ACTR2 – Actin-related protein 2 in Chlorocebus sabaeus [A0A0D9RQK6]

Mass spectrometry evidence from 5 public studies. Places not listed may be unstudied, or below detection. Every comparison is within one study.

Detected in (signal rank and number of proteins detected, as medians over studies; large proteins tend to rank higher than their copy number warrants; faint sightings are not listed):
- Vero E6 cells (Chlorocebus sabaeus with Severe acute respiratory syndrome coronavirus 2); #510 of 4300 (4 studies, 180 to 2400)
- COS-7 cells; #840 of 7900 (1 study)
- Vero E6 cells; #1200 of 5100 (2 studies, 110 to 2400)